## PP_5094 (Pyridoxal phosphate homeostasis protein) in Pseudomonas putida

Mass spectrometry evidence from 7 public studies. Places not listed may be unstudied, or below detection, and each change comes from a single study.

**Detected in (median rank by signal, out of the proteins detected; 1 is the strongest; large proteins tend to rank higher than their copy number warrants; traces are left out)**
cultured cells | #1400 of 2300 (6 studies, 1300 to 2200)

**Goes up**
Pseudomonas putida KT2440 strain HGL0640 cultured in M9 glucose medium; isoprenol vs no isoprenol: 1.5x (n=3)
Pseudomonas putida KT2440 engineered strain 2595; 48 h vs 8 h in tubes: 5x (n=3)

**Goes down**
engineered Pseudomonas putida KT2440 strain grown in M9 minimal medium; p-coumarate added to D-alanine and L-malate vs D-alanine and L-malate alone: 2.4x (n=3)
Pseudomonas putida KT2440 CRISPRi strains engineered for isoprenol production; CRISPRi PP_0368+PP_0751+PP_0812 vs control strain: 2.3x (n=3)